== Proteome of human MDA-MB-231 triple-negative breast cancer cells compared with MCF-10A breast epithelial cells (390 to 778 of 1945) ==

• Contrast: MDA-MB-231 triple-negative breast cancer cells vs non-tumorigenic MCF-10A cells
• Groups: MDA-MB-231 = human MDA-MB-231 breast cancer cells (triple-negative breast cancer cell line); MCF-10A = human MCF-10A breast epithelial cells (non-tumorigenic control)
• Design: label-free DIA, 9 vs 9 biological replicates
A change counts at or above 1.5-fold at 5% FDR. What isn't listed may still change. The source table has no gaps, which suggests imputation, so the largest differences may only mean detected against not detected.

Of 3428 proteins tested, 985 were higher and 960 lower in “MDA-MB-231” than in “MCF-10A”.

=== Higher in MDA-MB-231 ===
Gene	Description	Fold
SUPT6H	Transcription elongation factor SPT6	6.9-fold
CCN2	CCN family member 2	6.8-fold
MXRA7	Matrix-remodeling-associated protein 7	6.8-fold
PARP4	Protein mono-ADP-ribosyltransferase PARP4	6.6-fold
CEP41	Centrosomal protein of 41 kDa	6.6-fold
RTL8C	Retrotransposon Gag-like protein 8C	6.6-fold
WDHD1	WD repeat and HMG-box DNA-binding protein 1	6.6-fold
RGS10	Regulator of G-protein signaling 10	6.6-fold
LARP4	La-related protein 4	6.5-fold
OSBPL3	Oxysterol-binding protein-related protein 3	6.5-fold
QSOX2	Sulfhydryl oxidase 2	6.4-fold
SVIL	Supervillin	6.4-fold
RAB27A	Ras-related protein Rab-27A	6.4-fold
NR3C1	Glucocorticoid receptor	6.4-fold
SPINT2	Kunitz-type protease inhibitor 2	6.3-fold
FAF1	FAS-associated factor 1	6.3-fold
TXNDC9	Thioredoxin domain-containing protein 9	6.2-fold
RAB31	Ras-related protein Rab-31	6.2-fold
RBM12B	RNA-binding protein 12B	6.2-fold
TTC38	Tetratricopeptide repeat protein 38	6.2-fold
CNN3	Calponin-3	6.2-fold
IFIT2	Interferon-induced protein with tetratricopeptide repeats 2	6.1-fold
DHX29	ATP-dependent RNA helicase DHX29	6.1-fold
CD55	Complement decay-accelerating factor	6.1-fold
SLC2A1	Solute carrier family 2, facilitated glucose transporter member 1	6.1-fold
SOAT1	Sterol O-acyltransferase 1	6.1-fold
LIMCH1	LIM and calponin homology domains-containing protein 1	6.1-fold
PLPP2	Phospholipid phosphatase 2	6.1-fold
TRIP10	Cdc42-interacting protein 4	6-fold
SNX18	Sorting nexin-18	6-fold
VPS37B	Vacuolar protein sorting-associated protein 37B	5.9-fold
PLCG1	1-phosphatidylinositol 4,5-bisphosphate phosphodiesterase gamma-1	5.8-fold
RRAGA	Ras-related GTP-binding protein A	5.8-fold
ZC3HAV1L	Zinc finger CCCH-type antiviral protein 1-like	5.8-fold
PARD6B	Partitioning defective 6 homolog beta	5.8-fold
SERPINB1	Leukocyte elastase inhibitor	5.8-fold
PCID2	PCI domain-containing protein 2	5.8-fold
CRYZL1	Quinone oxidoreductase-like protein 1	5.8-fold
CCDC9B	Coiled-coil domain-containing protein 9B	5.7-fold
SH3KBP1	SH3 domain-containing kinase-binding protein 1	5.7-fold
RRAS	Ras-related protein R-Ras	5.7-fold
ITCH	E3 ubiquitin-protein ligase Itchy homolog	5.7-fold
TMF1	TATA element modulatory factor	5.7-fold
FAM107B	Protein FAM107B	5.6-fold
MAN2A1	Alpha-mannosidase 2	5.6-fold
ABHD12	Lysophosphatidylserine lipase ABHD12	5.6-fold
CLTA	Clathrin light chain A	5.6-fold
SIN3A	Paired amphipathic helix protein Sin3a	5.6-fold
RIOX1	Ribosomal oxygenase 1	5.5-fold
KIF23	Kinesin-like protein KIF23	5.4-fold
KIAA1217	Sickle tail protein homolog	5.4-fold
SAAL1	Protein SAAL1	5.3-fold
NUB1	NEDD8 ultimate buster 1	5.3-fold
METTL3	N(6)-adenosine-methyltransferase catalytic subunit METTL3	5.3-fold
QNG1	Queuosine 5'-phosphate N-glycosylase/hydrolase	5.3-fold
RHEB	GTP-binding protein Rheb	5.3-fold
AAK1	AP2-associated protein kinase 1	5.3-fold
KIF2C	Kinesin-like protein KIF2C	5.3-fold
THBS1	Thrombospondin-1	5.2-fold
ARFGEF2	Brefeldin A-inhibited guanine nucleotide-exchange protein 2	5.2-fold
TCEAL3	Transcription elongation factor A protein-like 3	5.2-fold
DLGAP4	Disks large-associated protein 4	5.1-fold
LASP1	LIM and SH3 domain protein 1	5.1-fold
MAP2K2	Dual specificity mitogen-activated protein kinase kinase 2	5.1-fold
PHC2	Polyhomeotic-like protein 2	5.1-fold
EPHA2	Ephrin type-A receptor 2	5-fold
MLPH	Melanophilin	5-fold
NKRF	NF-kappa-B-repressing factor	5-fold
BCAR1	Breast cancer anti-estrogen resistance protein 1	5-fold
NUDT1	Oxidized purine nucleoside triphosphate hydrolase	5-fold
EHBP1L1	EH domain-binding protein 1-like protein 1	4.9-fold
RIC8A	Chaperone Ric-8A	4.9-fold
LACTB2	Endoribonuclease LACTB2	4.9-fold
CGAS	Cyclic GMP-AMP synthase	4.9-fold
NRP1	Neuropilin-1	4.9-fold
VAMP8	Vesicle-associated membrane protein 8	4.9-fold
FAM50A	Protein FAM50A	4.8-fold
TACC3	Transforming acidic coiled-coil-containing protein 3	4.8-fold
RAPH1	Ras-associated and pleckstrin homology domains-containing protein 1	4.8-fold
PKN2	Serine/threonine-protein kinase N2	4.8-fold
CDC27	Cell division cycle protein 27 homolog	4.7-fold
IFIT5	Interferon-induced protein with tetratricopeptide repeats 5	4.7-fold
KLC2	Kinesin light chain 2	4.6-fold
EIF2B3	Translation initiation factor eIF2B subunit gamma	4.6-fold
RNF40	E3 ubiquitin-protein ligase BRE1B	4.5-fold
AURKA	Aurora kinase A	4.5-fold
NEK9	Serine/threonine-protein kinase Nek9	4.5-fold
PEPD	Xaa-Pro dipeptidase	4.5-fold
PYCARD	Apoptosis-associated speck-like protein containing a CARD	4.5-fold
LRP10	Low-density lipoprotein receptor-related protein 10	4.5-fold
ADD1	Alpha-adducin	4.4-fold
OGFR	Opioid growth factor receptor	4.4-fold
WDR44	WD repeat-containing protein 44	4.4-fold
GFPT2	Glutamine--fructose-6-phosphate aminotransferase [isomerizing] 2	4.4-fold
OPTN	Optineurin	4.4-fold
STK3	Serine/threonine-protein kinase 3	4.4-fold
DHX16	Pre-mRNA-splicing factor ATP-dependent RNA helicase DHX16	4.4-fold
LSM14B	Protein LSM14 homolog B	4.3-fold
SMN1	Survival motor neuron protein	4.3-fold
EPDR1	Mammalian ependymin-related protein 1	4.3-fold
HPCAL1	Hippocalcin-like protein 1	4.3-fold
BAG2	BAG family molecular chaperone regulator 2	4.3-fold
NME7	Nucleoside diphosphate kinase homolog 7	4.2-fold
BAZ1B	Tyrosine-protein kinase BAZ1B	4.2-fold
ARFIP1	Arfaptin-1	4.2-fold
FUT8	Alpha-(1,6)-fucosyltransferase	4.2-fold
DNAJB6	DnaJ homolog subfamily B member 6	4.2-fold
HLA-A	HLA class I histocompatibility antigen, A alpha chain	4.2-fold
PPP2R5D	Serine/threonine-protein phosphatase 2A 56 kDa regulatory subunit delta isoform	4.2-fold
OCLN	Occludin	4.2-fold
SMAP2	Stromal membrane-associated protein 2	4.2-fold
ERI1	3'-5' exoribonuclease 1	4.2-fold
PPP2R5C	Serine/threonine-protein phosphatase 2A 56 kDa regulatory subunit gamma isoform	4.2-fold
PPP1R10	Serine/threonine-protein phosphatase 1 regulatory subunit 10	4.1-fold
CLGN	Calmegin	4.1-fold
IRGQ	Immunity-related GTPase family Q protein	4.1-fold
PATL1	Protein PAT1 homolog 1	4.1-fold
ADO	2-aminoethanethiol dioxygenase	4.1-fold
ZNF428	Zinc finger protein 428	4.1-fold
JUN	Transcription factor Jun	4-fold
PHF6	PHD finger protein 6	4-fold
NELFCD	Negative elongation factor C/D	4-fold
RAB11FIP1	Rab11 family-interacting protein 1	4-fold
GALNT7	N-acetylgalactosaminyltransferase 7	4-fold
SH3BGRL3	SH3 domain-binding glutamic acid-rich-like protein 3	4-fold
TUT7	Terminal uridylyltransferase 7	3.9-fold
PPP2R1B	Serine/threonine-protein phosphatase 2A 65 kDa regulatory subunit A beta isoform	3.9-fold
ZPR1	Zinc finger protein ZPR1	3.9-fold
SHMT1	Serine hydroxymethyltransferase, cytosolic	3.9-fold
ATP1B1	Sodium/potassium-transporting ATPase subunit beta-1	3.9-fold
CHMP5	Charged multivesicular body protein 5	3.9-fold
PALM2AKAP2	PALM2-AKAP2 fusion protein	3.9-fold
CPOX	Oxygen-dependent coproporphyrinogen-III oxidase, mitochondrial	3.9-fold
PIN4	Peptidyl-prolyl cis-trans isomerase NIMA-interacting 4	3.9-fold
PEX14	Peroxisomal membrane protein PEX14	3.8-fold
PRAG1	Inactive tyrosine-protein kinase PRAG1	3.8-fold
MBOAT7	Membrane-bound acylglycerophosphatidylinositol O-acyltransferase MBOAT7	3.8-fold
LAGE3	EKC/KEOPS complex subunit LAGE3	3.8-fold
CHEK1	Serine/threonine-protein kinase Chk1	3.8-fold
DOHH	Deoxyhypusine hydroxylase	3.8-fold
CDK1	Cyclin-dependent kinase 1	3.8-fold
PVR	Poliovirus receptor	3.7-fold
GSN	Gelsolin	3.7-fold
NDRG3	Protein NDRG3	3.7-fold
KRI1	Protein KRI1 homolog	3.7-fold
MPI	Mannose-6-phosphate isomerase	3.7-fold
DNMT1	DNA (cytosine-5)-methyltransferase 1	3.7-fold
TMUB1	Transmembrane and ubiquitin-like domain-containing protein 1	3.7-fold
PPP6R3	Serine/threonine-protein phosphatase 6 regulatory subunit 3	3.7-fold
CUL4B	Cullin-4B	3.7-fold
HS2ST1	Heparan sulfate 2-O-sulfotransferase 1	3.7-fold
GLRX	Glutaredoxin-1	3.6-fold
CCNB1	G2/mitotic-specific cyclin-B1	3.6-fold
MARK2	Serine/threonine-protein kinase MARK2	3.6-fold
EHD1	EH domain-containing protein 1	3.6-fold
STX8	Syntaxin-8	3.6-fold
NAP1L1	Nucleosome assembly protein 1-like 1	3.6-fold
NCAPD2	Condensin complex subunit 1	3.6-fold
RAC2	Ras-related C3 botulinum toxin substrate 2	3.5-fold
PRPSAP1	Phosphoribosyl pyrophosphate synthase-associated protein 1	3.5-fold
AGTPBP1	Cytosolic carboxypeptidase 1	3.5-fold
HELZ2	3'-5' exoribonuclease HELZ2	3.5-fold
PPP6R1	Serine/threonine-protein phosphatase 6 regulatory subunit 1	3.5-fold
STXBP2	Syntaxin-binding protein 2	3.4-fold
RBM3	RNA-binding protein 3	3.4-fold
ZFP91	E3 ubiquitin-protein ligase ZFP91	3.4-fold
MAP1S	Microtubule-associated protein 1S	3.4-fold
UROD	Uroporphyrinogen decarboxylase	3.4-fold
HECTD1	E3 ubiquitin-protein ligase HECTD1	3.4-fold
CBL	E3 ubiquitin-protein ligase CBL	3.4-fold
PLXNA1	Plexin-A1	3.4-fold
UBE2O	(E3-independent) E2 ubiquitin-conjugating enzyme	3.4-fold
PPME1	Protein phosphatase methylesterase 1	3.4-fold
RRM2	Ribonucleoside-diphosphate reductase subunit M2	3.3-fold
MAPRE1	Microtubule-associated protein RP/EB family member 1	3.3-fold
ZFPL1	Zinc finger protein-like 1	3.3-fold
PLD3	5'-3' exonuclease PLD3	3.3-fold
KIF13B	Kinesin-like protein KIF13B	3.3-fold
ARL3	ADP-ribosylation factor-like protein 3	3.3-fold
TMEM30A	Cell cycle control protein 50A	3.3-fold
GDI1	Rab GDP dissociation inhibitor alpha	3.3-fold
PPP1R18	Phostensin	3.3-fold
MAP7D3	MAP7 domain-containing protein 3	3.3-fold
PTPRJ	Receptor-type tyrosine-protein phosphatase eta	3.3-fold
IGBP1	Immunoglobulin-binding protein 1	3.3-fold
HGS	Hepatocyte growth factor-regulated tyrosine kinase substrate	3.3-fold
SERINC1	Serine incorporator 1	3.3-fold
APP	Amyloid-beta precursor protein	3.3-fold
TRIOBP	TRIO and F-actin-binding protein	3.3-fold
PTDSS2	Phosphatidylserine synthase 2	3.3-fold
AGL	Glycogen debranching enzyme	3.3-fold
TACSTD2	Tumor-associated calcium signal transducer 2	3.3-fold
MPG	DNA-3-methyladenine glycosylase	3.3-fold
LIMA1	LIM domain and actin-binding protein 1	3.2-fold

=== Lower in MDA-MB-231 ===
Symbol	Name	Fold
NDUFV2	NADH dehydrogenase [ubiquinone] flavoprotein 2, mitochondrial	5.7-fold
HADHA	Trifunctional enzyme subunit alpha, mitochondrial	5.6-fold
AARS2	Alanine--tRNA ligase, mitochondrial	5.6-fold
MVD	Diphosphomevalonate decarboxylase	5.6-fold
DHRS7	Dehydrogenase/reductase SDR family member 7	5.6-fold
NDUFV1	NADH dehydrogenase [ubiquinone] flavoprotein 1, mitochondrial	5.6-fold
ATP5F1E/ATP5F1EP2	ATP synthase F(1) complex subunit epsilon, mitochondrial	5.6-fold
UQCRB	Cytochrome b-c1 complex subunit 7	5.5-fold
FERMT1	Fermitin family homolog 1	5.5-fold
SPRYD4	SPRY domain-containing protein 4	5.5-fold
FAS	Tumor necrosis factor receptor superfamily member 6	5.5-fold
SLC38A1	Sodium-coupled neutral amino acid symporter 1	5.5-fold
TIMMDC1	Complex I assembly factor TIMMDC1, mitochondrial	5.5-fold
PRXL2A	Peroxiredoxin-like 2A	5.4-fold
SLC25A12	Electrogenic aspartate/glutamate antiporter SLC25A12, mitochondrial	5.4-fold
GGPS1	Geranylgeranyl pyrophosphate synthase	5.4-fold
ATP5PO	ATP synthase peripheral stalk subunit OSCP, mitochondrial	5.4-fold
ETFA	Electron transfer flavoprotein subunit alpha, mitochondrial	5.4-fold
SERPINB8	Serpin B8	5.3-fold
CYP51A1	Lanosterol 14-alpha demethylase	5.3-fold
CTNNB1	Catenin beta-1	5.3-fold
NDUFS5	NADH dehydrogenase [ubiquinone] iron-sulfur protein 5	5.3-fold
MGST1	Microsomal glutathione S-transferase 1	5.3-fold
NFIC	Nuclear factor 1 C-type	5.2-fold
WASHC5	WASH complex subunit 5	5.2-fold
DNAJC3	DnaJ homolog subfamily C member 3	5.2-fold
ETFB	Electron transfer flavoprotein subunit beta	5.1-fold
NDUFS1	NADH-ubiquinone oxidoreductase 75 kDa subunit, mitochondrial	5.1-fold
ECI1	Enoyl-CoA delta isomerase 1, mitochondrial	5.1-fold
MIA3	Transport and Golgi organization protein 1 homolog	5.1-fold
NDUFB1	NADH dehydrogenase [ubiquinone] 1 beta subcomplex subunit 1	5.1-fold
LEMD3	Inner nuclear membrane protein Man1	5-fold
IMP3	U3 small nucleolar ribonucleoprotein protein IMP3	5-fold
MRPS6	Small ribosomal subunit protein bS6m	5-fold
POP1	Ribonucleases P/MRP protein subunit POP1	5-fold
MRPL9	Large ribosomal subunit protein bL9m	4.9-fold
ATP5F1B	ATP synthase F(1) complex subunit beta, mitochondrial	4.9-fold
MRPS9	Small ribosomal subunit protein uS9m	4.9-fold
POLR1A	DNA-directed RNA polymerase I subunit RPA1	4.9-fold
FH	Fumarate hydratase, mitochondrial	4.9-fold
ATP5PD	ATP synthase peripheral stalk subunit d, mitochondrial	4.8-fold
PTCD3	Small ribosomal subunit protein mS39	4.8-fold
FAM162A	Protein FAM162A	4.8-fold
ATP5MG	ATP synthase F(0) complex subunit g, mitochondrial	4.8-fold
TRNT1	CCA tRNA nucleotidyltransferase 1, mitochondrial	4.7-fold
NDUFA5	NADH dehydrogenase [ubiquinone] 1 alpha subcomplex subunit 5	4.7-fold
MRPS14	Small ribosomal subunit protein uS14m	4.7-fold
ATP5F1A	ATP synthase F(1) complex subunit alpha, mitochondrial	4.7-fold
CARS2	Probable cysteine--tRNA ligase, mitochondrial	4.7-fold
SUCLG1	Succinate--CoA ligase [ADP/GDP-forming] subunit alpha, mitochondrial	4.7-fold
ATP5F1D	ATP synthase F(1) complex subunit delta, mitochondrial	4.7-fold
ATP5MF	ATP synthase F(0) complex subunit f, mitochondrial	4.6-fold
NUDT19	Acyl-coenzyme A diphosphatase NUDT19	4.6-fold
NDUFS8	NADH dehydrogenase [ubiquinone] iron-sulfur protein 8, mitochondrial	4.6-fold
TPM2	Tropomyosin beta chain	4.6-fold
ACO2	Aconitate hydratase, mitochondrial	4.6-fold
NTPCR	Cancer-related nucleoside-triphosphatase	4.6-fold
NDUFC2	NADH dehydrogenase [ubiquinone] 1 subunit C2	4.6-fold
NDUFS2	NADH dehydrogenase [ubiquinone] iron-sulfur protein 2, mitochondrial	4.6-fold
ALDH3A1	Aldehyde dehydrogenase, dimeric NADP-preferring	4.6-fold
TNFAIP8	Tumor necrosis factor alpha-induced protein 8	4.5-fold
ACADSB	Short/branched chain specific acyl-CoA dehydrogenase, mitochondrial	4.5-fold
NDUFB7	NADH dehydrogenase [ubiquinone] 1 beta subcomplex subunit 7	4.5-fold
PKP2	Plakophilin-2	4.5-fold
MED1	Mediator of RNA polymerase II transcription subunit 1	4.4-fold
PNPT1	Polyribonucleotide nucleotidyltransferase 1, mitochondrial	4.4-fold
ERGIC2	Endoplasmic reticulum-Golgi intermediate compartment protein 2	4.4-fold
UQCRC2	Cytochrome b-c1 complex subunit 2, mitochondrial	4.4-fold
HDHD5	Haloacid dehalogenase-like hydrolase domain-containing 5	4.4-fold
PELP1	Proline-, glutamic acid- and leucine-rich protein 1	4.3-fold
MRPS21	Small ribosomal subunit protein bS21m	4.3-fold
UQCRC1	Cytochrome b-c1 complex subunit 1, mitochondrial	4.2-fold
TST	Thiosulfate sulfurtransferase	4.2-fold
IARS2	Isoleucine--tRNA ligase, mitochondrial	4.2-fold
SUCLG2	Succinate--CoA ligase [GDP-forming] subunit beta, mitochondrial	4.2-fold
MRRF	Ribosome-recycling factor, mitochondrial	4.2-fold
NDUFA9	NADH dehydrogenase [ubiquinone] 1 alpha subcomplex subunit 9, mitochondrial	4.2-fold
MRPL13	Large ribosomal subunit protein uL13m	4.1-fold
HSPA9	Stress-70 protein, mitochondrial	4.1-fold
GCDH	Glutaryl-CoA dehydrogenase, mitochondrial	4.1-fold
ATP5F1C	ATP synthase F(1) complex subunit gamma, mitochondrial	4.1-fold
UQCR10	Cytochrome b-c1 complex subunit 9	4.1-fold
ADIRF	Adipogenesis regulatory factor	4.1-fold
HIBCH	3-hydroxyisobutyryl-CoA hydrolase, mitochondrial	4.1-fold
TSPO	Translocator protein	4-fold
TMX3	Protein disulfide-isomerase TMX3	4-fold
PPT1	Palmitoyl-protein thioesterase 1	4-fold
MRPL46	Large ribosomal subunit protein mL46	4-fold
ALDH3A2	Aldehyde dehydrogenase family 3 member A2	4-fold
SLC3A2	Amino acid transporter heavy chain SLC3A2	4-fold
PDCD11	Protein RRP5 homolog	4-fold
ATP5MK	ATP synthase F(0) complex subunit k, mitochondrial	4-fold
MRPL22	Large ribosomal subunit protein uL22m	4-fold
NDUFB11	NADH dehydrogenase [ubiquinone] 1 beta subcomplex subunit 11, mitochondrial	4-fold
THAP12	52 kDa repressor of the inhibitor of the protein kinase	3.9-fold
NDUFA8	NADH dehydrogenase [ubiquinone] 1 alpha subcomplex subunit 8	3.9-fold
ITGB4	Integrin beta-4	3.9-fold
SLC35F6	Solute carrier family 35 member F6	3.9-fold
UGGT1	UDP-glucose:glycoprotein glucosyltransferase 1	3.9-fold
MRPL21	Large ribosomal subunit protein bL21m	3.9-fold
GFM1	Elongation factor G, mitochondrial	3.9-fold
CYB5R1	NADH-cytochrome b5 reductase 1	3.9-fold
TSFM	Elongation factor Ts, mitochondrial	3.9-fold
CRELD2	Protein disulfide isomerase CRELD2	3.8-fold
MRPS18A	Large ribosomal subunit protein mL66	3.8-fold
SLC7A5	Large neutral amino acids transporter small subunit 1	3.8-fold
IDH3B	Isocitrate dehydrogenase [NAD] subunit beta, mitochondrial	3.8-fold
EMC8	ER membrane protein complex subunit 8	3.8-fold
GSTP1	Glutathione S-transferase P	3.8-fold
PJA2	E3 ubiquitin-protein ligase Praja-2	3.8-fold
TRMT1	tRNA (guanine(26)-N(2))-dimethyltransferase	3.8-fold
MRPL40	Large ribosomal subunit protein mL40	3.8-fold
UQCRFS1	Cytochrome b-c1 complex subunit Rieske, mitochondrial	3.8-fold
PDPR	Pyruvate dehydrogenase phosphatase regulatory subunit, mitochondrial	3.8-fold
ACADM	Medium-chain specific acyl-CoA dehydrogenase, mitochondrial	3.8-fold
MRPL38	Large ribosomal subunit protein mL38	3.8-fold
MRPL15	Large ribosomal subunit protein uL15m	3.8-fold
FTO	Alpha-ketoglutarate-dependent dioxygenase FTO	3.8-fold
EXD2	Exonuclease 3'-5' domain-containing protein 2	3.8-fold
DPY30	Protein dpy-30 homolog	3.7-fold
ECH1	Delta(3,5)-Delta(2,4)-dienoyl-CoA isomerase, mitochondrial	3.7-fold
MRPS22	Small ribosomal subunit protein mS22	3.7-fold
NDUFAB1	Acyl carrier protein, mitochondrial	3.7-fold
DECR1	2,4-dienoyl-CoA reductase [(3E)-enoyl-CoA-producing], mitochondrial	3.7-fold
NDUFS4	NADH dehydrogenase [ubiquinone] iron-sulfur protein 4, mitochondrial	3.7-fold
MAK16	Protein MAK16 homolog	3.7-fold
AFG3L2	Mitochondrial inner membrane m-AAA protease component AFG3L2	3.7-fold
ATP5IF1	ATPase inhibitor, mitochondrial	3.7-fold
NOP9	Nucleolar protein 9	3.7-fold
GLUD1	Glutamate dehydrogenase 1, mitochondrial	3.7-fold
CNPY2	Protein canopy homolog 2	3.7-fold
PLBD2	Putative phospholipase B-like 2	3.7-fold
HSPD1	60 kDa heat shock protein, mitochondrial	3.7-fold
LANCL1	Glutathione S-transferase LANCL1	3.7-fold
ATP5ME	ATP synthase F(0) complex subunit e, mitochondrial	3.6-fold
MAP3K20	Mitogen-activated protein kinase kinase kinase 20	3.6-fold
UQCRH	Cytochrome b-c1 complex subunit 6, mitochondrial	3.6-fold
MRPS18B	Small ribosomal subunit protein mS40	3.6-fold
NDUFAF4	NADH dehydrogenase [ubiquinone] 1 alpha subcomplex assembly factor 4	3.6-fold
EARS2	Nondiscriminating glutamyl-tRNA synthetase EARS2, mitochondrial	3.6-fold
COX20	Cytochrome c oxidase assembly protein COX20, mitochondrial	3.6-fold
SEC63	Translocation protein SEC63 homolog	3.6-fold
PARP1	Poly [ADP-ribose] polymerase 1	3.6-fold
MRPL43	Large ribosomal subunit protein mL43	3.6-fold
DCTPP1	dCTP pyrophosphatase 1	3.6-fold
COA4	Cytochrome c oxidase assembly factor 4 homolog, mitochondrial	3.5-fold
VDAC1	Non-selective voltage-gated ion channel VDAC1	3.5-fold
CTSB	Cathepsin B	3.5-fold
MTHFD1L	Monofunctional C1-tetrahydrofolate synthase, mitochondrial	3.5-fold
ITGA6	Integrin alpha-6	3.5-fold
DNASE2	Deoxyribonuclease-2-alpha	3.5-fold
MRPL30	Large ribosomal subunit protein uL30m	3.5-fold
HEXA	Beta-hexosaminidase subunit alpha	3.5-fold
CYC1	Cytochrome c1, heme protein, mitochondrial	3.5-fold
RIDA	2-iminobutanoate/2-iminopropanoate deaminase	3.5-fold
DNAJA3	DnaJ homolog subfamily A member 3, mitochondrial	3.4-fold
F11R	Junctional adhesion molecule A	3.4-fold
TXNRD2	Thioredoxin reductase 2, mitochondrial	3.4-fold
MRPS15	Small ribosomal subunit protein uS15m	3.4-fold
NFIX	Nuclear factor 1 X-type	3.4-fold
WDR18	WD repeat-containing protein 18	3.4-fold
HEXB	Beta-hexosaminidase subunit beta	3.4-fold
PACSIN3	Protein kinase C and casein kinase substrate in neurons protein 3	3.4-fold
MRPL19	Large ribosomal subunit protein bL19m	3.4-fold
MCCC1	Methylcrotonoyl-CoA carboxylase subunit alpha, mitochondrial	3.4-fold
MRPL37	Large ribosomal subunit protein mL37	3.3-fold
TUFM	Elongation factor Tu, mitochondrial	3.3-fold
YBX3	Y-box-binding protein 3	3.3-fold
GOT2	Aspartate aminotransferase, mitochondrial	3.3-fold
PMPCB	Mitochondrial-processing peptidase subunit beta	3.3-fold
VDAC3	Non-selective voltage-gated ion channel VDAC3	3.3-fold
IMPDH1	Inosine-5'-monophosphate dehydrogenase 1	3.3-fold
HSPE1	10 kDa heat shock protein, mitochondrial	3.3-fold
TMEM43	Transmembrane protein 43	3.3-fold
PGAM5	Serine/threonine-protein phosphatase PGAM5, mitochondrial	3.2-fold
TOMM22	Mitochondrial import receptor subunit TOM22 homolog	3.2-fold
SRPRB	Signal recognition particle receptor subunit beta	3.2-fold
DNAJC10	DnaJ homolog subfamily C member 10	3.2-fold
CTCF	Transcriptional repressor CTCF	3.2-fold
MGST3	Glutathione S-transferase 3, mitochondrial	3.2-fold
LAS1L	Ribosomal biogenesis protein LAS1L	3.2-fold
MRPL41	Large ribosomal subunit protein mL41	3.2-fold
FASTKD5	FAST kinase domain-containing protein 5, mitochondrial	3.2-fold
DAP3	Small ribosomal subunit protein mS29	3.2-fold
ACSL3	Fatty acid CoA ligase Acsl3	3.1-fold
NOP56	Nucleolar protein 56	3.1-fold
IDH3A	Isocitrate dehydrogenase [NAD] subunit alpha, mitochondrial	3.1-fold
DNAJC11	DnaJ homolog subfamily C member 11	3.1-fold
SGPL1	Sphingosine-1-phosphate lyase 1	3.1-fold
ISCU	Iron-sulfur cluster assembly enzyme ISCU	3.1-fold
ALDH1B1	Aldehyde dehydrogenase X, mitochondrial	3.1-fold
ELMOD2	ELMO domain-containing protein 2	3.1-fold
SUPV3L1	ATP-dependent RNA helicase SUPV3L1, mitochondrial	3.1-fold
GFUS	GDP-L-fucose synthase	3.1-fold
MRPL39	Large ribosomal subunit protein mL39	3.1-fold